**Proteins of nuclei isolated from cultured human cells**

Primary nuclei were purified from a cultured human cell line as a reference for comparison with micronuclei, which are small envelope-bound bodies holding missegregated chromosomes. Proteins were separated by gel electrophoresis, digested in-gel and measured by label-free mass spectrometry.

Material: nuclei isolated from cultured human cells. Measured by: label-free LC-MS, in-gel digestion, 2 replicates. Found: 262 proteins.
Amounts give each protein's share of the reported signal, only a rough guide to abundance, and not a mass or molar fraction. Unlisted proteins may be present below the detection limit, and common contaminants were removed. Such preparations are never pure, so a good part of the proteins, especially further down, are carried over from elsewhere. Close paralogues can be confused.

| symbol | accession | abundance (%) |
| --- | --- | --- |
| H2AC20/H2AC18/H2AC14/… | Q16777 | 12 |
| H4C1 | P62805 | 12 |
| VIM | P08670 | 9.2 |
| H1-2 | P16403 | 8.5 |
| H2BC21/H2BC3/H2BC17/… | Q16778 | 7.6 |
| ACTG1/ACTB | P63261 | 4.6 |
| H3-3A | P84243 | 4.6 |
| LMNB1 | P20700 | 1.7 |
| HSPA1B/HSPA1A | P0DMV9 | 1.6 |
| NUMA1 | Q14980 | 1.4 |
| DDX21 | Q9NR30 | 1.4 |
| H2BC13/H2BC14/H2BC15/… | Q99880 | 1.3 |
| NPM1 | P06748 | 1.3 |
| TOP2A | P11388 | 1.2 |
| NOP2 | P46087 | 1.2 |
| RPS27A/UBA52/UBB/… | P62979 | 1 |
| MACROH2A1 | O75367 | 1 |
| MDC1 | Q14676 | 0.88 |
| DHX9 | Q08211 | 0.79 |
| TOP1 | P11387 | 0.77 |
| THRAP3 | Q9Y2W1 | 0.74 |
| H2AZ2/H2AZ1 | Q71UI9 | 0.71 |
| IMMT | Q16891 | 0.69 |
| LMNA | P02545 | 0.63 |
| TCOF1 | Q13428 | 0.58 |
| MYBBP1A | Q9BQG0 | 0.57 |
| LMNB2 | Q03252 | 0.55 |
| PDCD11 | Q14690 | 0.48 |
| SNRNP200 | O75643 | 0.44 |
| HP1BP3 | Q5SSJ5 | 0.42 |
| RANBP2 | P49792 | 0.41 |
| RRP1B | Q14684 | 0.39 |
| EFTUD2 | Q15029 | 0.38 |
| NOP56 | O00567 | 0.38 |
| NAT10 | Q9H0A0 | 0.35 |
| NOLC1 | Q14978 | 0.34 |
| MKI67 | P46013 | 0.33 |
| TPR | P12270 | 0.33 |
| HNRNPM | P52272 | 0.33 |
| MATR3 | P43243 | 0.33 |
| NUP205 | Q92621 | 0.32 |
| RSL1D1 | O76021 | 0.32 |
| PLEC | Q15149 | 0.31 |
| SMARCA5 | O60264 | 0.29 |
| KPNB1 | Q14974 | 0.29 |
| PELP1 | Q8IZL8 | 0.29 |
| NUP210 | Q8TEM1 | 0.28 |
| BCLAF1 | Q9NYF8 | 0.28 |
| FTSJ3 | Q8IY81 | 0.28 |
| TREX1 | Q9NSU2 | 0.27 |
| DDX18 | Q9NVP1 | 0.27 |
| NUP93 | Q8N1F7 | 0.27 |
| EEF1A1P5/EEF1A1/EEF1A2 | Q5VTE0 | 0.27 |
| PRPF8 | Q6P2Q9 | 0.26 |
| FBL | P22087 | 0.25 |
| HSPA8 | P11142 | 0.25 |
| VDAC2 | P45880 | 0.24 |
| ACIN1 | Q9UKV3 | 0.24 |
| RBM14 | Q96PK6 | 0.23 |
| NOP58 | Q9Y2X3 | 0.22 |
| DDX27 | Q96GQ7 | 0.22 |
| RPL4 | P36578 | 0.21 |
| HEATR1 | Q9H583 | 0.2 |
| NUP98 | P52948 | 0.2 |
| PNN | Q9H307 | 0.19 |
| DDX24 | Q9GZR7 | 0.18 |
| HNRNPU | Q00839 | 0.18 |
| NUP153 | P49790 | 0.18 |
| NOC3L | Q8WTT2 | 0.18 |
| SF3A1 | Q15459 | 0.18 |
| NUP160 | Q12769 | 0.18 |
| DKC1 | O60832 | 0.17 |
| RANGAP1 | P46060 | 0.17 |
| TUBA1B/TUBA4A | P68363 | 0.17 |
| DHX15 | O43143 | 0.17 |
| TMPO | P42166 | 0.16 |
| PHIP | Q8WWQ0 | 0.16 |
| SF3B1 | O75533 | 0.16 |
| EIF4A3 | P38919 | 0.16 |
| MYH10 | P35580 | 0.16 |
| RRP12 | Q5JTH9 | 0.15 |
| WDR36 | Q8NI36 | 0.15 |
| NOC2L | Q9Y3T9 | 0.15 |
| TP53 | P04637 | 0.14 |
| DSP | P15924 | 0.14 |
| TBL3 | Q12788 | 0.13 |
| GNL3 | Q9BVP2 | 0.13 |
| CHD4 | Q14839 | 0.13 |
| KRT8 | P05787 | 0.13 |
| NUP155 | O75694 | 0.13 |
| SMC1A | Q14683 | 0.12 |
| GTPBP4 | Q9BZE4 | 0.12 |
| WDR3 | Q9UNX4 | 0.11 |
| DDX17 | Q92841 | 0.11 |
| KRT18 | P05783 | 0.11 |
| CEBPZ | Q03701 | 0.11 |
| PES1 | O00541 | 0.11 |
| SUMO1/SUMO1P1 | P63165 | 0.11 |
| PWP2 | Q15269 | 0.11 |
| HNRNPC | P07910 | 0.1 |
| PARP1 | P09874 | 0.097 |
| NUP133 | Q8WUM0 | 0.095 |
| NUP107 | P57740 | 0.092 |
| CGAS | Q8N884 | 0.091 |
| SF3B3 | Q15393 | 0.089 |
| BAZ1B | Q9UIG0 | 0.087 |
| RADX | Q6NSI4 | 0.086 |
| PRPF19 | Q9UMS4 | 0.085 |
| SF3B2 | Q13435 | 0.084 |
| BOP1 | Q14137 | 0.082 |
| RBMX/RBMXL1 | P38159 | 0.078 |
| KPNA2 | P52292 | 0.076 |
| TOP2B | Q02880 | 0.074 |
| NOL6 | Q9H6R4 | 0.069 |
| EMD | P50402 | 0.067 |
| DNTTIP2 | Q5QJE6 | 0.065 |
| DDB1 | Q16531 | 0.065 |
| TUBB/TUBB2B/TUBB2A/… | P07437 | 0.063 |
| NOL11 | Q9H8H0 | 0.063 |
| LIMA1 | Q9UHB6 | 0.062 |
| DDX54 | Q8TDD1 | 0.06 |
| SAFB | Q15424 | 0.059 |
| CDC5L | Q99459 | 0.057 |
| ATAD3A/ATAD3B | Q9NVI7 | 0.056 |
| LAS1L | Q9Y4W2 | 0.054 |
| SON | P18583 | 0.054 |
| WDR43 | Q15061 | 0.054 |
| KHSRP | Q92945 | 0.051 |
| UTP20 | O75691 | 0.051 |
| RPL7A | P62424 | 0.051 |
| SMARCA4 | P51532 | 0.05 |
| CKAP4 | Q07065 | 0.049 |
| TEX10 | Q9NXF1 | 0.047 |
| RRP9 | O43818 | 0.047 |
| DDX50 | Q9BQ39 | 0.045 |
| JUP | P14923 | 0.044 |
| SART1 | O43290 | 0.043 |
| H1-10 | Q92522 | 0.042 |
| ILF3 | Q12906 | 0.04 |
| RPL14 | P50914 | 0.037 |
| RPL13 | P26373 | 0.037 |
| H1-0 | P07305 | 0.036 |
| POLR2B | P30876 | 0.035 |
| WDR75 | Q8IWA0 | 0.034 |
| DDX3X/DDX3Y | O00571 | 0.034 |
| CHCHD3 | Q9NX63 | 0.032 |
| UTP14A | Q9BVJ6 | 0.032 |
| MACROH2A2 | Q9P0M6 | 0.031 |
| SMARCC2 | Q8TAQ2 | 0.031 |
| NCL | P19338 | 0.031 |
| RPL6 | Q02878 | 0.03 |
| RIF1 | Q5UIP0 | 0.03 |
| SRP72 | O76094 | 0.03 |
| GLYR1 | Q49A26 | 0.03 |
| HSP90AB1 | P08238 | 0.029 |
| RPL3 | P39023 | 0.029 |
| CHAMP1 | Q96JM3 | 0.029 |
| PRKDC | P78527 | 0.028 |
| MECP2 | P51608 | 0.028 |
| NEFM | P07197 | 0.028 |
| NES | P48681 | 0.027 |
| SLTM | Q9NWH9 | 0.027 |
| ADNP | Q9H2P0 | 0.027 |
| YLPM1 | P49750 | 0.026 |
| MDN1 | Q9NU22 | 0.026 |
| RBM25 | P49756 | 0.026 |
| MYO6 | Q9UM54 | 0.025 |
| UTP18 | Q9Y5J1 | 0.025 |
| KDM1A | O60341 | 0.025 |
| MTA1 | Q13330 | 0.024 |
| ZNF638 | Q14966 | 0.024 |
| RPL8 | P62917 | 0.024 |
| HDAC2 | Q92769 | 0.023 |
| SURF4 | O15260 | 0.022 |
| RPL11 | P62913 | 0.022 |
| POLR2A | P24928 | 0.021 |
| URB1 | O60287 | 0.021 |
| DDX23 | Q9BUQ8 | 0.021 |
| SMC3 | Q9UQE7 | 0.021 |
| ZC3H14 | Q6PJT7 | 0.021 |
| SLC25A6/SLC25A4 | P12236 | 0.02 |
| HACD3 | Q9P035 | 0.02 |
| RUVBL1 | Q9Y265 | 0.019 |
| SPTAN1 | Q13813 | 0.019 |
| SUN1 | O94901 | 0.019 |
| WDR46 | O15213 | 0.018 |
| MYH9 | P35579 | 0.017 |
| DDX52 | Q9Y2R4 | 0.016 |
| BAZ1A | Q9NRL2 | 0.016 |
| THOC2 | Q8NI27 | 0.016 |
| NUP188 | Q5SRE5 | 0.016 |
| GTF2I | P78347 | 0.016 |
| CLTC | Q00610 | 0.015 |
| SIN3A | Q96ST3 | 0.015 |
| ARHGAP29 | Q52LW3 | 0.015 |
| ZNF326 | Q5BKZ1 | 0.015 |
| LYAR | Q9NX58 | 0.015 |
| GNL2 | Q13823 | 0.014 |
| RBM15 | Q96T37 | 0.014 |
| UTP4 | Q969X6 | 0.014 |
| ERLIN2 | O94905 | 0.014 |
| KRR1 | Q13601 | 0.014 |
| CTCF | P49711 | 0.014 |
| WDR18 | Q9BV38 | 0.014 |
| TRIM28 | Q13263 | 0.014 |
| EHMT1 | Q9H9B1 | 0.013 |
| RBM28 | Q9NW13 | 0.013 |
| RUVBL2 | Q9Y230 | 0.012 |
| TASOR | Q9UK61 | 0.012 |
| GATAD2B | Q8WXI9 | 0.012 |
| DHX30 | Q7L2E3 | 0.012 |
| SNW1 | Q13573 | 0.012 |
| MPHOSPH10 | O00566 | 0.011 |
| RPL7 | P18124 | 0.011 |
| PGAM5 | Q96HS1 | 0.011 |
| MTREX | P42285 | 0.011 |
| ZNF512 | Q96ME7 | 0.011 |
| SAFB2 | Q14151 | 0.011 |
| UTP15 | Q8TED0 | 0.01 |
| UBTF | P17480 | 0.01 |
| RPF2 | Q9H7B2 | 0.01 |
| ILF2 | Q12905 | 0.01 |
| NOP14 | P78316 | 0.0098 |
| RPL27 | P61353 | 0.0095 |
| NUP88 | Q99567 | 0.0095 |
| DDX47 | Q9H0S4 | 0.0093 |
| U2SURP | O15042 | 0.0093 |
| NOL10 | Q9BSC4 | 0.0085 |
| WDR12 | Q9GZL7 | 0.0084 |
| TRIP12 | Q14669 | 0.0084 |
| NVL | O15381 | 0.0084 |
| SMARCA1 | P28370 | 0.0084 |
| RCC1 | P18754 | 0.0081 |
| URB2 | Q14146 | 0.0081 |
| INCENP | Q9NQS7 | 0.0081 |
| NUP50 | Q9UKX7 | 0.008 |
| POLR1B | Q9H9Y6 | 0.0075 |
| DDX10 | Q13206 | 0.0072 |
| EBNA1BP2 | Q99848 | 0.0072 |
| BMS1 | Q14692 | 0.0071 |
| WIZ | O95785 | 0.007 |
| ZC3H11A | O75152 | 0.0068 |
| NEFL | P07196 | 0.0068 |
| PRPF6 | O94906 | 0.0064 |
| RPS4X/RPS4Y2/RPS4Y1 | P62701 | 0.0063 |
| NUP35 | Q8NFH5 | 0.0058 |
| RAD21 | O60216 | 0.0058 |
| RAN | P62826 | 0.0055 |
| SUZ12 | Q15022 | 0.0053 |
| NXF1 | Q9UBU9 | 0.0051 |
| DEK | P35659 | 0.0051 |
| UTP6 | Q9NYH9 | 0.0051 |
| GLE1 | Q53GS7 | 0.004 |
| BRD1 | O95696 | 0.0039 |
| SMCHD1 | A6NHR9 | 0.0039 |
| RPL13A/RPL13AP3 | P40429 | 0.0036 |
| CFAP54 | Q96N23 | 0.0036 |
| SMPD4 | Q9NXE4 | 0.0034 |
| ZNF280C | Q8ND82 | 0.0033 |
| DDX56 | Q9NY93 | 0.0029 |
| PPAN | Q9NQ55 | 0.0026 |
| GOLGA2 | Q08379 | 0.0014 |

Histones dominate the top of the list, followed by lamins and a large group of nucleolar and ribosome-biogenesis proteins such as nucleophosmin, DDX21, NOP2, treacle, NOP56 and NOLC1, as expected for intact nuclei. Vimentin and actin are also abundant, likely cytoskeleton that stays attached to the isolated nuclei.